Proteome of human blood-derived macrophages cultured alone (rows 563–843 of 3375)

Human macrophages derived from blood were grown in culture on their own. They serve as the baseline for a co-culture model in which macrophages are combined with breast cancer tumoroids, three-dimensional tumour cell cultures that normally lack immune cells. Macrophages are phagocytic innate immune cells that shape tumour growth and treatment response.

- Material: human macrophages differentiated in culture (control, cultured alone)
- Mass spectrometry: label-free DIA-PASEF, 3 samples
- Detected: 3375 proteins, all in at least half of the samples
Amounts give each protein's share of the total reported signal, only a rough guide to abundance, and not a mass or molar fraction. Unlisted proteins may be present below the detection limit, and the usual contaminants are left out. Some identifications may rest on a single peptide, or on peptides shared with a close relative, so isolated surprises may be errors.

Gene name	Accession	Name	Share (ppm)
CCT4	P50991	T-complex protein 1 subunit delta	260
ACAT1	P24752	Acetyl-CoA acetyltransferase, mitochondrial	260
DHRS9	Q9BPW9	Dehydrogenase/reductase SDR family member 9	260
MCU	Q8NE86	Calcium uniporter protein, mitochondrial	250
CORO7	P57737	Coronin-7	250
TMPO	P42167	Lamina-associated polypeptide 2, isoforms beta/gamma	250
SRSF3	P84103	Serine/arginine-rich splicing factor 3	250
CD38	P28907	ADP-ribosyl cyclase/cyclic ADP-ribose hydrolase 1	250
NONO	Q15233	Non-POU domain-containing octamer-binding protein	250
MTX1	Q13505	Metaxin-1	250
LRPPRC	P42704	Leucine-rich PPR motif-containing protein, mitochondrial	250
PSMA5	P28066	Proteasome subunit alpha type-5	250
AHCYL1	O43865	S-adenosylhomocysteine hydrolase-like protein 1	250
HCLS1	P14317	Hematopoietic lineage cell-specific protein	250
MESD	Q14696	LRP chaperone MESD	250
PML	P29590	Protein PML	250
LYPLA1	O75608	Acyl-protein thioesterase 1	250
PSMC4	P43686	26S proteasome regulatory subunit 6B	250
LMNB1	P20700	Lamin-B1	250
HKDC1	Q2TB90	Hexokinase HKDC1	250
RMDN3	Q96TC7	Regulator of microtubule dynamics protein 3	250
TMEM205	Q6UW68	Transmembrane protein 205	250
CD40	P25942	Tumor necrosis factor receptor superfamily member 5	250
UNC45A	Q9H3U1	Protein unc-45 homolog A	240
SERPINB1	P30740	Leukocyte elastase inhibitor	240
IQGAP2	Q13576	Ras GTPase-activating-like protein IQGAP2	240
ATAD3A	Q9NVI7	ATPase family AAA domain-containing protein 3A	240
MTCH1	Q9NZJ7	Mitochondrial carrier homolog 1	240
GRB2	P62993	Growth factor receptor-bound protein 2	240
ARHGEF1	Q92888	Rho guanine nucleotide exchange factor 1	240
RPL7A	P62424	Large ribosomal subunit protein eL8	240
CSE1L	P55060	Exportin-2	240
HNRNPU	Q00839	Heterogeneous nuclear ribonucleoprotein U	240
SYNGR2	O43760	Synaptogyrin-2	240
VTA1	Q9NP79	Vacuolar protein sorting-associated protein VTA1 homolog	240
NIPSNAP1	Q9BPW8	Protein NipSnap homolog 1	240
SRC	P12931	Proto-oncogene tyrosine-protein kinase Src	240
CCT5	P48643	T-complex protein 1 subunit epsilon	240
EIF2S3	P41091	Eukaryotic translation initiation factor 2 subunit 3	240
TMBIM1	Q969X1	Protein lifeguard 3	240
PSMB4	P28070	Proteasome subunit beta type-4	240
NUCB1	Q02818	Nucleobindin-1	240
SPCS2	Q15005	Signal peptidase complex subunit 2	240
ATP6V1H	Q9UI12	V-type proton ATPase subunit H	230
HNRNPM	P52272	Heterogeneous nuclear ribonucleoprotein M	230
WASF2	Q9Y6W5	Actin-binding protein WASF2	230
GOT1	P17174	Aspartate aminotransferase, cytoplasmic	230
TPI1	P60174	Triosephosphate isomerase	230
SURF4	O15260	Surfeit locus protein 4	230
QARS1	P47897	Glutamine--tRNA ligase	230
DCTN1	Q14203	Dynactin subunit 1	230
NAMPT	P43490	Nicotinamide phosphoribosyltransferase	230
PRDX4	Q13162	Peroxiredoxin-4	230
EHD1	Q9H4M9	EH domain-containing protein 1	230
TGFBI	Q15582	Transforming growth factor-beta-induced protein ig-h3	230
PDCD10	Q9BUL8	Programmed cell death protein 10	230
TUBB4B	P68371	Tubulin beta-4B chain	230
SARS1	P49591	Serine--tRNA ligase, cytoplasmic	230
TUBB6	Q9BUF5	Tubulin beta-6 chain	230
TPM4	P67936	Tropomyosin alpha-4 chain	230
RCN1	Q15293	Reticulocalbin-1	230
ERP29	P30040	Endoplasmic reticulum resident protein 29	230
TST	Q16762	Thiosulfate sulfurtransferase	230
CARM1	Q86X55	Histone-arginine methyltransferase CARM1	230
TARS1	P26639	Threonine--tRNA ligase 1, cytoplasmic	230
PLBD2	Q8NHP8	Putative phospholipase B-like 2	230
GBP2	P32456	Guanylate-binding protein 2	230
EIF6	P56537	Eukaryotic translation initiation factor 6	230
SLC30A7	Q8NEW0	Zinc transporter 7	220
HSPH1	Q92598	Heat shock protein 105 kDa	220
ANXA7	P20073	Annexin A7	220
HLA-DPA1	P20036	HLA class II histocompatibility antigen, DP alpha 1 chain	220
GLIPR2	Q9H4G4	Golgi-associated plant pathogenesis-related protein 1	220
NLN	Q9BYT8	Neurolysin, mitochondrial	220
SGSH	P51688	N-sulphoglucosamine sulphohydrolase	220
RPL31	P62899	Large ribosomal subunit protein eL31	220
ARF5	P84085	ADP-ribosylation factor 5	220
XRCC5	P13010	X-ray repair cross-complementing protein 5	220
SAR1A	Q9NR31	Small COPII coat GTPase SAR1A	220
RPL34	P49207	Large ribosomal subunit protein eL34	220
DHRS7	Q9Y394	Dehydrogenase/reductase SDR family member 7	220
GRK2	P25098	Beta-adrenergic receptor kinase 1	220
CARS1	P49589	Cysteine--tRNA ligase, cytoplasmic	220
NDUFV1	P49821	NADH dehydrogenase [ubiquinone] flavoprotein 1, mitochondrial	220
PHGDH	O43175	D-3-phosphoglycerate dehydrogenase	220
CAPN2	P17655	Calpain-2 catalytic subunit	220
GNA13	Q14344	Guanine nucleotide-binding protein subunit alpha-13	220
VDAC1	P21796	Non-selective voltage-gated ion channel VDAC1	220
PSMC5	P62195	26S proteasome regulatory subunit 8	210
GAA	P10253	Lysosomal alpha-glucosidase	210
UGP2	Q16851	UTP--glucose-1-phosphate uridylyltransferase	210
AARS1	P49588	Alanine--tRNA ligase, cytoplasmic	210
NAP1L1	P55209	Nucleosome assembly protein 1-like 1	210
EPRS1	P07814	Bifunctional glutamate/proline--tRNA ligase	210
DDX5	P17844	Probable ATP-dependent RNA helicase DDX5	210
ARPC3	O15145	Actin-related protein 2/3 complex subunit 3	210
DNPEP	Q9ULA0	Aspartyl aminopeptidase	210
NIBAN2	Q96TA1	Protein Niban 2	210
PSMD5	Q16401	26S proteasome non-ATPase regulatory subunit 5	210
AKR7A2	O43488	Aflatoxin B1 aldehyde reductase member 2	210
ATP5ME	P56385	ATP synthase F(0) complex subunit e, mitochondrial	210
APEH	P13798	Acylamino-acid-releasing enzyme	210
DNAJC13	O75165	DnaJ homolog subfamily C member 13	210
BLVRA	P53004	Biliverdin reductase A	210
PSMA3	P25788	Proteasome subunit alpha type-3	210
CPNE1	Q99829	Copine-1	210
EFTUD2	Q15029	116 kDa U5 small nuclear ribonucleoprotein component	210
GSR	P00390	Glutathione reductase, mitochondrial	210
LGALS3BP	Q08380	Galectin-3-binding protein	210
NCF4	Q15080	Neutrophil cytosol factor 4	210
HSPG2	P98160	Basement membrane-specific heparan sulfate proteoglycan core protein	210
SCAMP2	O15127	Secretory carrier-associated membrane protein 2	210
PIK3C3	Q8NEB9	Phosphatidylinositol 3-kinase catalytic subunit type 3	210
EIF3L	Q9Y262	Eukaryotic translation initiation factor 3 subunit L	210
TXNDC5	Q8NBS9	Thioredoxin domain-containing protein 5	210
RPS27L	Q71UM5	Ribosomal protein eS27-like	210
RRBP1	Q9P2E9	Ribosome-binding protein 1	210
IARS2	Q9NSE4	Isoleucine--tRNA ligase, mitochondrial	210
ITGB7	P26010	Integrin beta-7	210
QNG1	Q5T6V5	Queuosine 5'-phosphate N-glycosylase/hydrolase	210
EIF3E	P60228	Eukaryotic translation initiation factor 3 subunit E	200
NDUFC2	O95298	NADH dehydrogenase [ubiquinone] 1 subunit C2	200
ARHGAP17	Q68EM7	Rho GTPase-activating protein 17	200
PTPA	Q15257	Serine/threonine-protein phosphatase 2A activator	200
SH3BGRL3	Q9H299	SH3 domain-binding glutamic acid-rich-like protein 3	200
UBE2V1	Q13404	Ubiquitin-conjugating enzyme E2 variant 1	200
PTPRCAP	Q14761	Protein tyrosine phosphatase receptor type C-associated protein	200
CLTA	P09496	Clathrin light chain A	200
YWHAB	P31946	14-3-3 protein beta/alpha	200
CASP3	P42574	Caspase-3	200
MOB1B/MOB1A	Q7L9L4	MOB kinase activator 1B	200
PPCS	Q9HAB8	Phosphopantothenate--cysteine ligase	200
GALK1	P51570	Galactokinase	200
PRPS1	P60891	Ribose-phosphate pyrophosphokinase 1	200
SRI	P30626	Sorcin	200
DCTN2	Q13561	Dynactin subunit 2	200
CYB5A	P00167	Cytochrome b5	200
ARHGAP1	Q07960	Rho GTPase-activating protein 1	200
ECH1	Q13011	Delta(3,5)-Delta(2,4)-dienoyl-CoA isomerase, mitochondrial	200
RHOG	P84095	Rho-related GTP-binding protein RhoG	200
SMS	P52788	Spermine synthase	200
AGPS	O00116	Alkyldihydroxyacetonephosphate synthase, peroxisomal	200
TOM1	O60784	Target of Myb1 membrane trafficking protein	200
PTGS1	P23219	Prostaglandin G/H synthase 1	200
DERL1	Q9BUN8	Derlin-1	200
PSMD1	Q99460	26S proteasome non-ATPase regulatory subunit 1	200
TRIM28	Q13263	Transcription intermediary factor 1-beta	200
GFPT1	Q06210	Glutamine--fructose-6-phosphate aminotransferase [isomerizing] 1	190
MYO1F	O00160	Unconventional myosin-If	190
SEC61B	P60468	Protein transport protein Sec61 subunit beta	190
PREB	Q9HCU5	Guanine nucleotide-exchange factor SEC12	190
HACD3	Q9P035	Very-long-chain (3R)-3-hydroxyacyl-CoA dehydratase 3	190
TOMM5	Q8N4H5	Mitochondrial import receptor subunit TOM5 homolog	190
PPP1R7	Q15435	Protein phosphatase 1 regulatory subunit 7	190
PSMD11	O00231	26S proteasome non-ATPase regulatory subunit 11	190
FASN	P49327	Fatty acid synthase	190
PDXK	O00764	Pyridoxal kinase	190
INPP5D	Q92835	Phosphatidylinositol 3,4,5-trisphosphate 5-phosphatase 1	190
ALDH7A1	P49419	Alpha-aminoadipic semialdehyde dehydrogenase	190
MAT2B	Q9NZL9	Methionine adenosyltransferase 2 subunit beta	190
NCLN	Q969V3	BOS complex subunit NCLN	190
ELMO2	Q96JJ3	Engulfment and cell motility protein 2	190
APOL3	O95236	Apolipoprotein L3	190
NSDHL	Q15738	Sterol-4-alpha-carboxylate 3-dehydrogenase, decarboxylating	190
AP1G1	O43747	AP-1 complex subunit gamma-1	190
CSK	P41240	Tyrosine-protein kinase CSK	190
RAB14	P61106	Ras-related protein Rab-14	190
ARHGAP25	P42331	Rho GTPase-activating protein 25	190
FARSB	Q9NSD9	Phenylalanine--tRNA ligase beta subunit	190
CKAP4	Q07065	Cytoskeleton-associated protein 4	190
TRAPPC3	O43617	Trafficking protein particle complex subunit 3	190
MPDU1	O75352	Mannose-P-dolichol utilization defect 1 protein	190
ABHD16A	O95870	Phosphatidylserine lipase ABHD16A	190
TLR8	Q9NR97	Toll-like receptor 8	180
PRXL2A	Q9BRX8	Peroxiredoxin-like 2A	180
NAPA	P54920	Alpha-soluble NSF attachment protein	180
SCPEP1	Q9HB40	Retinoid-inducible serine carboxypeptidase	180
APOO	Q9BUR5	MICOS complex subunit MIC26	180
BST1	Q10588	ADP-ribosyl cyclase/cyclic ADP-ribose hydrolase 2	180
PSMB9	P28065	Proteasome subunit beta type-9	180
PYCARD	Q9ULZ3	Apoptosis-associated speck-like protein containing a CARD	180
ABCD1	P33897	ATP-binding cassette sub-family D member 1	180
ADAM10	O14672	Disintegrin and metalloproteinase domain-containing protein 10	180
DPP7	Q9UHL4	Dipeptidyl peptidase 2	180
PLEKHO2	Q8TD55	Pleckstrin homology domain-containing family O member 2	180
DERA	Q9Y315	Deoxyribose-phosphate aldolase	180
KYAT3	Q6YP21	Kynurenine--oxoglutarate transaminase 3	180
AP2A2	O94973	AP-2 complex subunit alpha-2	180
RAB8B	Q92930	Ras-related protein Rab-8B	180
LYN	P07948	Tyrosine-protein kinase Lyn	180
PTPN1	P18031	Tyrosine-protein phosphatase non-receptor type 1	180
UPF1	Q92900	Regulator of nonsense transcripts 1	180
ANP32B	Q92688	Acidic leucine-rich nuclear phosphoprotein 32 family member B	180
DIAPH1	O60610	Protein diaphanous homolog 1	180
KARS1	Q15046	Lysine--tRNA ligase	180
PSMA6	P60900	Proteasome subunit alpha type-6	180
CDIPT	O14735	CDP-diacylglycerol--inositol 3-phosphatidyltransferase	180
SRSF7	Q16629	Serine/arginine-rich splicing factor 7	180
SF3B3	Q15393	Splicing factor 3B subunit 3	180
SOD2	P04179	Superoxide dismutase [Mn], mitochondrial	180
VARS1	P26640	Valine--tRNA ligase	180
TP53I3	Q53FA7	Quinone oxidoreductase PIG3	180
THEMIS2	Q5TEJ8	Protein THEMIS2	180
SET	Q01105	Protein SET	180
MICAL1	Q8TDZ2	[F-actin]-monooxygenase MICAL1	180
PRKAR1A	P10644	cAMP-dependent protein kinase type I-alpha regulatory subunit	180
SFPQ	P23246	Splicing factor, proline- and glutamine-rich	180
POR	P16435	NADPH--cytochrome P450 reductase	170
NOMO3/NOMO1/NOMO2	P69849	BOS complex subunit NOMO3	170
SEC23A	Q15436	Protein transport protein Sec23A	170
UBE2N/UBE2NL	P61088	Ubiquitin-conjugating enzyme E2 N	170
HNRNPUL2	Q1KMD3	Heterogeneous nuclear ribonucleoprotein U-like protein 2	170
WIPF1	O43516	WAS/WASL-interacting protein family member 1	170
NCSTN	Q92542	Nicastrin	170
ATP5F1C	P36542	ATP synthase F(1) complex subunit gamma, mitochondrial	170
NUP93	Q8N1F7	Nuclear pore complex protein Nup93	170
GDE1	Q9NZC3	Glycerophosphodiester phosphodiesterase 1	170
LNPEP	Q9UIQ6	Leucyl-cystinyl aminopeptidase	170
PGP	A6NDG6	Glycerol-3-phosphate phosphatase	170
AHCY	P23526	Adenosylhomocysteinase	170
ILK	Q13418	Scaffold protein ILK	170
ITGA5	P08648	Integrin alpha-5	170
SLC25A1	P53007	Tricarboxylate transport protein, mitochondrial	170
HSPA1A/HSPA1B	P0DMV8	Heat shock 70 kDa protein 1A	170
RNF170	Q96K19	E3 ubiquitin-protein ligase RNF170	170
ERMP1	Q7Z2K6	Endoplasmic reticulum metallopeptidase 1	170
SLC16A3	O15427	Monocarboxylate transporter 4	170
GCDH	Q92947	Glutaryl-CoA dehydrogenase, mitochondrial	170
VAV1	P15498	Proto-oncogene vav	170
HDHD5	Q9BXW7	Haloacid dehalogenase-like hydrolase domain-containing 5	170
CNP	P09543	2',3'-cyclic-nucleotide 3'-phosphodiesterase	170
PLOD1	Q02809	Procollagen-lysine,2-oxoglutarate 5-dioxygenase 1	170
PARP1	P09874	Poly [ADP-ribose] polymerase 1	170
WFS1	O76024	Wolframin	170
RAB10	P61026	Ras-related protein Rab-10	170
CYTH1	Q15438	Cytohesin-1	170
SERPINB9	P50453	Serpin B9	170
SLC25A6	P12236	ADP/ATP translocase 3	170
RPL13A	P40429	Large ribosomal subunit protein uL13	170
TMEM43	Q9BTV4	Transmembrane protein 43	170
ATG7	O95352	Ubiquitin-like modifier-activating enzyme ATG7	170
BAX	Q07812	Apoptosis regulator BAX	170
PSMC2	P35998	26S proteasome regulatory subunit 7	170
ACAD9	Q9H845	Complex I assembly factor ACAD9, mitochondrial	170
FLII	Q13045	Protein flightless-1 homolog	170
HSD17B12	Q53GQ0	Very-long-chain 3-oxoacyl-CoA reductase	170
KIAA0930	Q6ICG6	Uncharacterized protein KIAA0930	160
SH3BP1	Q9Y3L3	SH3 domain-binding protein 1	160
GART	P22102	Trifunctional purine biosynthetic protein adenosine-3	160
ARHGEF40	Q8TER5	Rho guanine nucleotide exchange factor 40	160
TTLL12	Q14166	Tubulin--tyrosine ligase-like protein 12	160
DYNC1I2	Q13409	Cytoplasmic dynein 1 intermediate chain 2	160
PLP2	Q04941	Proteolipid protein 2	160
GALE	Q14376	UDP-glucose 4-epimerase	160
NNT	Q13423	NAD(P) transhydrogenase, mitochondrial	160
LGALS3	P17931	Galectin-3	160
LASP1	Q14847	LIM and SH3 domain protein 1	160
ABCF1	Q8NE71	ATP-binding cassette sub-family F member 1	160
DDX23	Q9BUQ8	Probable ATP-dependent RNA helicase DDX23	160
NDUFB10	O96000	NADH dehydrogenase [ubiquinone] 1 beta subcomplex subunit 10	160
HLA-F	P30511	HLA class I histocompatibility antigen, alpha chain F	160
RAP2B	P61225	Ras-related protein Rap-2b	160
PICALM	Q13492	Phosphatidylinositol-binding clathrin assembly protein	160
ALG3	Q92685	Dol-P-Man:Man(5)GlcNAc(2)-PP-Dol alpha-1,3-mannosyltransferase	160
CASP1	P29466	Caspase-1	160
RABGGTA	Q92696	Geranylgeranyl transferase type-2 subunit alpha	160
ACE	P12821	Angiotensin-converting enzyme	160
IL16	Q14005	Pro-interleukin-16	160
VMP1	Q96GC9	Vacuole membrane protein 1	160
CLCN7	P51798	H(+)/Cl(-) exchange transporter 7	160
SIRPB1	Q5TFQ8	Signal-regulatory protein beta-1 isoform 3	160
PABPC1	P11940	Polyadenylate-binding protein 1	160
SLC25A13	Q9UJS0	Electrogenic aspartate/glutamate antiporter SLC25A13, mitochondrial	160
RAP1BL/RAP1B	A6NIZ1	Ras-related protein Rap-1b-like protein	160
ADSS2	P30520	Adenylosuccinate synthetase isozyme 2	160
ZNF106	Q9H2Y7	Zinc finger protein 106	160
TNS3	Q68CZ2	Tensin-3	160
CPT2	P23786	Carnitine O-palmitoyltransferase 2, mitochondrial	160
SUN2	Q9UH99	SUN domain-containing protein 2	160
DCTN3	O75935	Dynactin subunit 3	160
PNPLA6	Q8IY17	Patatin-like phospholipase domain-containing protein 6	160